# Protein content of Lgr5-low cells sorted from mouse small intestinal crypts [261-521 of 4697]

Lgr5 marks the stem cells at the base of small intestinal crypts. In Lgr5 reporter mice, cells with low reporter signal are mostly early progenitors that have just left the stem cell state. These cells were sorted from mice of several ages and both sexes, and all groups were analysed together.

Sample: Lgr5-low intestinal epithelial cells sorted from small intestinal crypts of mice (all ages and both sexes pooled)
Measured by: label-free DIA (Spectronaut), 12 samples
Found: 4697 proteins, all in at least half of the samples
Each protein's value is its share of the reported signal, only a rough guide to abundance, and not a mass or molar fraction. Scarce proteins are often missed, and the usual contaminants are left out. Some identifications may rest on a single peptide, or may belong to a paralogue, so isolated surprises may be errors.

gene name	protein id	protein name	amount (%)
Cox6b1	P56391	Cytochrome c oxidase subunit 6B1	0.069
Tagln2	Q9WVA4	Transgelin-2	0.069
Muc2	Q80Z19	Mucin-2	0.069
Cyb5r3	Q9DCN2	NADH-cytochrome b5 reductase 3	0.068
Hnrnpd	Q60668	Heterogeneous nuclear ribonucleoprotein D0	0.068
Fau	P62862	Ubiquitin-like FUBI-ribosomal protein eS30 fusion protein	0.068
Set	Q9EQU5	Protein SET	0.068
Rps12	P63323	Small ribosomal subunit protein eS12	0.068
Pycard	Q9EPB4	Apoptosis-associated speck-like protein containing a CARD	0.067
Rps28	P62858	Small ribosomal subunit protein eS28	0.067
Idh1	O88844	Isocitrate dehydrogenase [NADP] cytoplasmic	0.067
Rpl26	P61255	Large ribosomal subunit protein uL24	0.067
Rab11b	P46638	Ras-related protein Rab-11B	0.067
Epcam	Q99JW5	Epithelial cell adhesion molecule	0.067
H3c2	P84228	Histone H3.2	0.066
Prkcsh	O08795	Glucosidase 2 subunit beta	0.066
Cct3	P80318	T-complex protein 1 subunit gamma	0.066
Otc	P11725	Ornithine transcarbamylase, mitochondrial	0.066
Mtch2	Q791V5	Mitochondrial carrier homolog 2	0.066
Rpl35a	O55142	Large ribosomal subunit protein eL33	0.065
Bdh1	Q80XN0	D-beta-hydroxybutyrate dehydrogenase, mitochondrial	0.065
Aldh18a1	Q9Z110	Delta-1-pyrroline-5-carboxylate synthase	0.065
Myh9	Q8VDD5	Myosin-9	0.065
Gstm2	P15626	Glutathione S-transferase Mu 2	0.064
Esd	Q9R0P3	S-formylglutathione hydrolase	0.064
Psma4	Q9R1P0	Proteasome subunit alpha type-4	0.064
Cyb5b	Q9CQX2	Cytochrome b5 type B	0.064
Suclg2	Q9Z2I8	Succinate--CoA ligase [GDP-forming] subunit beta, mitochondrial	0.063
Lrrfip2	Q91WK0	Leucine-rich repeat flightless-interacting protein 2	0.063
Rpn2	Q9DBG6	Dolichyl-diphosphooligosaccharide--protein glycosyltransferase subunit 2	0.063
Dld	O08749	Dihydrolipoyl dehydrogenase, mitochondrial	0.063
Rpl24	Q8BP67	Large ribosomal subunit protein eL24	0.063
H2az1/H2az2	P0C0S6	Histone H2A.Z	0.062
Ssr1	Q9CY50	Translocon-associated protein subunit alpha	0.062
Tpd52	Q62393	Tumor protein D52	0.062
Stmn2	P55821	Stathmin-2	0.062
Ube2n	P61089	Ubiquitin-conjugating enzyme E2 N	0.062
Hyou1	Q9JKR6	Hypoxia up-regulated protein 1	0.062
Hmgb2	P30681	High mobility group protein B2	0.062
Ganab	Q8BHN3	Neutral alpha-glucosidase AB	0.061
Cct6a	P80317	T-complex protein 1 subunit zeta	0.061
Arf4	P61750	ADP-ribosylation factor 4	0.061
Prdx5	P99029	Peroxiredoxin-5, mitochondrial	0.061
Mocs3	A2BDX3	Adenylyltransferase and sulfurtransferase MOCS3	0.061
Nherf1	P70441	Na(+)/H(+) exchange regulatory cofactor NHE-RF1	0.06
Rps20	P60867	Small ribosomal subunit protein uS10	0.06
Stmn1	P54227	Stathmin	0.06
Elavl1	P70372	ELAV-like protein 1	0.06
Ces2e	Q8BK48	Pyrethroid hydrolase Ces2e	0.059
Vdac1	Q60932	Non-selective voltage-gated ion channel VDAC1	0.059
Prdx3	P20108	Thioredoxin-dependent peroxide reductase, mitochondrial	0.059
Slc3a2	P10852	Amino acid transporter heavy chain SLC3A2	0.059
Stip1	Q60864	Stress-induced-phosphoprotein 1	0.059
Mvp	Q9EQK5	Major vault protein	0.059
Ddx5	Q61656	Probable ATP-dependent RNA helicase DDX5	0.059
Capza1	P47753	F-actin-capping protein subunit alpha-1	0.058
Fbp2	P70695	Fructose-1,6-bisphosphatase isozyme 2	0.058
Pmm2	Q9Z2M7	Phosphomannomutase 2	0.058
Rps24	P62849	Small ribosomal subunit protein eS24	0.058
Cct4	P80315	T-complex protein 1 subunit delta	0.058
Plcb3	P51432	1-phosphatidylinositol 4,5-bisphosphate phosphodiesterase beta-3	0.058
Uba1	Q02053	Ubiquitin-like modifier-activating enzyme 1	0.057
Pdlim1	O70400	PDZ and LIM domain protein 1	0.057
Trap1	Q9CQN1	Heat shock protein 75 kDa, mitochondrial	0.057
Myh14	Q6URW6	Myosin-14	0.057
Gpd1	P13707	Glycerol-3-phosphate dehydrogenase [NAD(+)], cytoplasmic	0.057
Fus	P56959	RNA-binding protein FUS	0.057
Erh	P84089	Enhancer of rudimentary homolog	0.057
Park7	Q99LX0	Parkinson disease protein 7 homolog	0.057
Acaa1a	Q921H8	3-ketoacyl-CoA thiolase A, peroxisomal	0.057
Rpl30	P62889	Large ribosomal subunit protein eL30	0.057
Mthfd1	Q922D8	C-1-tetrahydrofolate synthase, cytoplasmic	0.056
Mapk3	Q63844	Mitogen-activated protein kinase 3	0.056
Fh	P97807	Fumarate hydratase, mitochondrial	0.056
Macroh2a1	Q9QZQ8	Core histone macro-H2A.1	0.056
Golga3	P55937	Golgin subfamily A member 3	0.056
Khsrp	Q3U0V1	Far upstream element-binding protein 2	0.056
Dlst	Q9D2G2	Dihydrolipoyllysine-residue succinyltransferase component of 2-oxoglutarate dehydrogenase complex, mitochondrial	0.056
Ugt1a7	Q6ZQM8	UDP-glucuronosyltransferase 1A7	0.055
Hnrnpl	Q8R081	Heterogeneous nuclear ribonucleoprotein L	0.055
Atic	Q9CWJ9	Bifunctional purine biosynthesis protein ATIC	0.055
Rpl23	P62830	Large ribosomal subunit protein uL14	0.055
Sumo2	P61957	Small ubiquitin-related modifier 2	0.055
Cct2	P80314	T-complex protein 1 subunit beta	0.055
Vars1	Q9Z1Q9	Valine--tRNA ligase	0.055
G3bp1	P97855	Ras GTPase-activating protein-binding protein 1	0.055
Ywhaq	P68254	14-3-3 protein theta	0.055
Rpl5	P47962	Large ribosomal subunit protein uL18	0.055
Nme1	P15532	Nucleoside diphosphate kinase A	0.054
Sri	Q6P069	Sorcin	0.054
Fkbp2	P45878	Peptidyl-prolyl cis-trans isomerase FKBP2	0.054
Rpl13	P47963	Large ribosomal subunit protein eL13	0.054
Tcp1	P11983	T-complex protein 1 subunit alpha	0.054
Ranbp1	P34022	Ran-specific GTPase-activating protein	0.053
Ddx3x	Q62167	ATP-dependent RNA helicase DDX3X	0.053
Pgrmc1	O55022	Membrane-associated progesterone receptor component 1	0.053
Atp5pb	Q9CQQ7	ATP synthase peripheral stalk subunit b, mitochondrial	0.053
Hnrnpf	Q9Z2X1	Heterogeneous nuclear ribonucleoprotein F	0.052
Ndufs1	Q91VD9	NADH-ubiquinone oxidoreductase 75 kDa subunit, mitochondrial	0.052
P01878	P01878	Ig alpha chain C region	0.052
Cox7a2	P48771	Cytochrome c oxidase subunit 7A2, mitochondrial	0.052
Eif2a	Q8BJW6	Eukaryotic translation initiation factor 2A	0.052
Trim28	Q62318	Transcription intermediary factor 1-beta	0.052
Rps27	Q6ZWU9	Small ribosomal subunit protein eS27	0.051
Anp32a	O35381	Acidic leucine-rich nuclear phosphoprotein 32 family member A	0.051
Ticrr	Q8BQ33	Treslin	0.051
Acsl1	P41216	Long-chain-fatty-acid--CoA ligase 1	0.051
Hsd17b4	P51660	Peroxisomal multifunctional enzyme type 2	0.051
Decr1	Q9CQ62	2,4-dienoyl-CoA reductase [(3E)-enoyl-CoA-producing], mitochondrial	0.051
Acsl5	Q8JZR0	Long-chain-fatty-acid--CoA ligase 5	0.051
Psmb1	O09061	Proteasome subunit beta type-1	0.05
Ndufs3	Q9DCT2	NADH dehydrogenase [ubiquinone] iron-sulfur protein 3, mitochondrial	0.05
H1-0	P10922	Histone H1.0	0.05
Rpl19	P84099	Large ribosomal subunit protein eL19	0.05
Cbr1	P48758	Carbonyl reductase [NADPH] 1	0.05
Pdha1	P35486	Pyruvate dehydrogenase E1 component subunit alpha, somatic form, mitochondrial	0.05
Nars1	Q8BP47	Asparagine--tRNA ligase, cytoplasmic	0.05
Ybx1	P62960	Y-box-binding protein 1	0.05
Ezr	P26040	Ezrin	0.049
Slc12a2	P55012	Solute carrier family 12 member 2	0.049
Tgm2	P21981	Protein-glutamine gamma-glutamyltransferase 2	0.049
Tuba4a	P68368	Tubulin alpha-4A chain	0.049
Defa24	Q5G865	Alpha-defensin 24	0.049
Ndufa10	Q99LC3	NADH dehydrogenase [ubiquinone] 1 alpha subcomplex subunit 10, mitochondrial	0.049
Copa	Q8CIE6	Coatomer subunit alpha	0.048
Atp5pf	P97450	ATP synthase peripheral stalk subunit F6, mitochondrial	0.048
Lap3	Q9CPY7	Cytosol aminopeptidase	0.048
Mptx1	Q8R1M8	Mucosal pentraxin	0.048
Uqcrq	Q9CQ69	Cytochrome b-c1 complex subunit 8	0.048
Scp2	P32020	Sterol carrier protein 2	0.048
Me2	Q99KE1	NAD-dependent malic enzyme, mitochondrial	0.048
Eif2s1	Q6ZWX6	Eukaryotic translation initiation factor 2 subunit 1	0.047
Mif	P34884	Macrophage migration inhibitory factor	0.047
Rrbp1	Q99PL5	Ribosome-binding protein 1	0.047
Glrx	Q9QUH0	Glutaredoxin-1	0.047
Ssr4	Q62186	Translocon-associated protein subunit delta	0.047
Ndufb10	Q9DCS9	NADH dehydrogenase [ubiquinone] 1 beta subcomplex subunit 10	0.047
Eif4h	Q9WUK2	Eukaryotic translation initiation factor 4H	0.047
Ugdh	O70475	UDP-glucose 6-dehydrogenase	0.047
Cct5	P80316	T-complex protein 1 subunit epsilon	0.047
Pcbp2	Q61990	Poly(rC)-binding protein 2	0.046
Afg2a	Q3UMC0	ATPase family gene 2 protein homolog A	0.046
Arf3/Arf1	P61205	ADP-ribosylation factor 3	0.046
Ctnna1	P26231	Catenin alpha-1	0.046
Cotl1	Q9CQI6	Coactosin-like protein	0.046
Snd1	Q78PY7	Staphylococcal nuclease domain-containing protein 1	0.046
Fkbp4	P30416	Peptidyl-prolyl cis-trans isomerase FKBP4	0.046
Ctnnb1	Q02248	Catenin beta-1	0.045
Ang4	Q3TMQ6	Angiogenin-4	0.045
Naca	P70670	Nascent polypeptide-associated complex subunit alpha, muscle-specific form	0.045
Srsf4	Q8VE97	Serine/arginine-rich splicing factor 4	0.045
Ndufv2	Q9D6J6	NADH dehydrogenase [ubiquinone] flavoprotein 2, mitochondrial	0.045
Hadha	Q8BMS1	Trifunctional enzyme subunit alpha, mitochondrial	0.045
Vapa	Q9WV55	Vesicle-associated membrane protein-associated protein A	0.045
C1qbp	O35658	Complement component 1 Q subcomponent-binding protein, mitochondrial	0.044
Plec	Q9QXS1	Plectin	0.044
Rbmx	Q9WV02	RNA-binding motif protein, X chromosome	0.044
Wars1	P32921	Tryptophan--tRNA ligase, cytoplasmic	0.044
Ermp1	Q3UVK0	Endoplasmic reticulum metallopeptidase 1	0.044
Rcc2	Q8BK67	Protein RCC2	0.044
Snrpd3	P62320	Small nuclear ribonucleoprotein Sm D3	0.044
Arhgdia	Q99PT1	Rho GDP-dissociation inhibitor 1	0.043
Sec61b	Q9CQS8	Protein transport protein Sec61 subunit beta	0.043
Hspa4	Q61316	Heat shock 70 kDa protein 4	0.043
Pdxdc1	Q99K01	Pyridoxal-dependent decarboxylase domain-containing protein 1	0.043
U2af2	P26369	Splicing factor U2AF 65 kDa subunit	0.043
Akr1c13	Q8VC28	Aldo-keto reductase family 1 member C13	0.043
Cct7	P80313	T-complex protein 1 subunit eta	0.042
Psma6	Q9QUM9	Proteasome subunit alpha type-6	0.042
Atp2a2	O55143	Sarcoplasmic/endoplasmic reticulum calcium ATPase 2	0.042
Anxa13	Q99JG3	Annexin A13	0.042
Papss2	O88428	Bifunctional 3'-phosphoadenosine 5'-phosphosulfate synthase 2	0.042
Srsf7	Q8BL97	Serine/arginine-rich splicing factor 7	0.042
Ctnnd1	P30999	Catenin delta-1	0.042
Aifm1	Q9Z0X1	Apoptosis-inducing factor 1, mitochondrial	0.042
Rpl28	P41105	Large ribosomal subunit protein eL28	0.041
Ufm1	P61961	Ubiquitin-fold modifier 1	0.041
Dlat	Q8BMF4	Dihydrolipoyllysine-residue acetyltransferase component of pyruvate dehydrogenase complex, mitochondrial	0.041
Lrpprc	Q6PB66	Leucine-rich PPR motif-containing protein, mitochondrial	0.041
Erp44	Q9D1Q6	Endoplasmic reticulum resident protein 44	0.041
Tardbp	Q921F2	TAR DNA-binding protein 43	0.041
Erp29	P57759	Endoplasmic reticulum resident protein 29	0.041
Mlec	Q6ZQI3	Malectin	0.041
Kpnb1	P70168	Importin subunit beta-1	0.041
Hmgb1	P63158	High mobility group protein B1	0.041
Syncrip	Q7TMK9	Heterogeneous nuclear ribonucleoprotein Q	0.041
Ywhah	P68510	14-3-3 protein eta	0.04
Rpl10	Q6ZWV3	Large ribosomal subunit protein uL16	0.04
Anp32b	Q9EST5	Acidic leucine-rich nuclear phosphoprotein 32 family member B	0.04
Rplp1	P47955	Large ribosomal subunit protein P1	0.04
Txndc17	Q9CQM5	Thioredoxin domain-containing protein 17	0.04
Scin	Q60604	Scinderin	0.04
Dhx9	O70133	ATP-dependent RNA helicase A	0.04
Chdh	Q8BJ64	Choline dehydrogenase, mitochondrial	0.04
Pls3	Q99K51	Plastin-3	0.04
St13	Q99L47	Hsc70-interacting protein	0.039
Eci1	P42125	Enoyl-CoA delta isomerase 1, mitochondrial	0.039
Echs1	Q8BH95	Enoyl-CoA hydratase, mitochondrial	0.039
Arcn1	Q5XJY5	Coatomer subunit delta	0.039
Pmpcb	Q9CXT8	Mitochondrial-processing peptidase subunit beta	0.039
Ywhag	P61982	14-3-3 protein gamma	0.039
Acadm	P45952	Medium-chain specific acyl-CoA dehydrogenase, mitochondrial	0.038
Akr1b1	P45376	Aldo-keto reductase family 1 member B1	0.038
Txnrd1	Q9JMH6	Thioredoxin reductase 1, cytoplasmic	0.038
Bpnt1	Q9Z0S1	3'(2'),5'-bisphosphate nucleotidase 1	0.038
Clic1	Q9Z1Q5	Chloride intracellular channel protein 1	0.038
Sars1	P26638	Serine--tRNA ligase, cytoplasmic	0.038
Gip	P48756	Gastric inhibitory polypeptide	0.038
Pigr	O70570	Polymeric immunoglobulin receptor	0.038
Sord	Q64442	Sorbitol dehydrogenase	0.038
Got2	P05202	Aspartate aminotransferase, mitochondrial	0.038
Fth1	P09528	Ferritin heavy chain	0.038
Nup85	Q8R480	Nuclear pore complex protein Nup85	0.038
Glod5	Q9D8I3	Glyoxalase domain-containing protein 5	0.038
Dhrs4	Q99LB2	Dehydrogenase/reductase SDR family member 4	0.037
Anxa11	P97384	Annexin A11	0.037
Pnp	P23492	Purine nucleoside phosphorylase	0.037
Bsg	P18572	Basigin	0.037
Gstm3	P19639	Glutathione S-transferase Mu 3	0.037
Psmb10	O35955	Proteasome subunit beta type-10	0.037
Gsr	P47791	Glutathione reductase, mitochondrial	0.037
Ndufc2	Q9CQ54	NADH dehydrogenase [ubiquinone] 1 subunit C2	0.037
Rps5	P97461	Small ribosomal subunit protein uS7	0.037
Sucla2	Q9Z2I9	Succinate--CoA ligase [ADP-forming] subunit beta, mitochondrial	0.036
Hsd17b10	O08756	3-hydroxyacyl-CoA dehydrogenase type-2	0.036
Mrpl12	Q9DB15	Large ribosomal subunit protein bL12m	0.036
Rpl34	Q9D1R9	Large ribosomal subunit protein eL34	0.036
Idh2	P54071	Isocitrate dehydrogenase [NADP], mitochondrial	0.036
Gpx1	P11352	Glutathione peroxidase 1	0.036
Dbi	P31786	Acyl-CoA-binding protein	0.036
Clca1	Q9D7Z6	Calcium-activated chloride channel regulator 1	0.036
Gnai2	P08752	Guanine nucleotide-binding protein G(i) subunit alpha-2	0.036
Muc13	P19467	Mucin-13	0.036
Acadvl	P50544	Very long-chain specific acyl-CoA dehydrogenase, mitochondrial	0.036
Rps21	Q9CQR2	Small ribosomal subunit protein eS21	0.036
Psma3	O70435	Proteasome subunit alpha type-3	0.036
Rps27l	Q6ZWY3	Small ribosomal subunit protein eS27-like	0.036
Sfxn1	Q99JR1	Sideroflexin-1	0.036
Psma5	Q9Z2U1	Proteasome subunit alpha type-5	0.036
Pepd	Q11136	Xaa-Pro dipeptidase	0.036
Rab2a	P53994	Ras-related protein Rab-2A	0.035
Aldh3a2	P47740	Aldehyde dehydrogenase family 3 member A2	0.035
Eif3c	Q8R1B4	Eukaryotic translation initiation factor 3 subunit C	0.035
Eif6	O55135	Eukaryotic translation initiation factor 6	0.035
Aldh1a1	P24549	Aldehyde dehydrogenase 1A1	0.035
Rnpep	Q8VCT3	Aminopeptidase B	0.035
Rps17	P63276	Small ribosomal subunit protein eS17	0.035
Atp5f1e	P56382	ATP synthase F(1) complex subunit epsilon, mitochondrial	0.035
Rpl15	Q9CZM2	Large ribosomal subunit protein eL15	0.035
Aprt	P08030	Adenine phosphoribosyltransferase	0.034
Eif2s2	Q99L45	Eukaryotic translation initiation factor 2 subunit 2	0.034
Eif3b	Q8JZQ9	Eukaryotic translation initiation factor 3 subunit B	0.034
Vdac3	Q60931	Non-selective voltage-gated ion channel VDAC3	0.034
Hbb-b1	P02088	Hemoglobin subunit beta-1	0.034
Ndufv1	Q91YT0	NADH dehydrogenase [ubiquinone] flavoprotein 1, mitochondrial	0.034
Psma1	Q9R1P4	Proteasome subunit alpha type-1	0.034
Rpl18a	P62717	Large ribosomal subunit protein eL20	0.034
Tmsb10	Q6ZWY8	Thymosin beta-10	0.034
Dsp	E9Q557	Desmoplakin	0.034
Rab7a	P51150	Ras-related protein Rab-7a	0.034
U2af1	Q9D883	Splicing factor U2AF 35 kDa subunit	0.033